## PLEOSDRAFT_61656 (Ubiquitin carboxyl-terminal hydrolase) in Pleurotus ostreatus

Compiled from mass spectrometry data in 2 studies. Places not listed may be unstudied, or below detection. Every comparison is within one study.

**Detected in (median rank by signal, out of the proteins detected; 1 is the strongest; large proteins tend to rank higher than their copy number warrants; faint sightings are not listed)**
- cultured cells; rank 2000 of 3500 (2 studies, 1900 to 2100)

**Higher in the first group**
- xylose only vs glucose only as carbon source — Pleurotus ostreatus mycelium grown in submerged culture — 1.8x (n=2)
- 30% glucose/70% xylose vs glucose only as carbon source — Pleurotus ostreatus mycelium grown in submerged culture — 1.7x (n=2)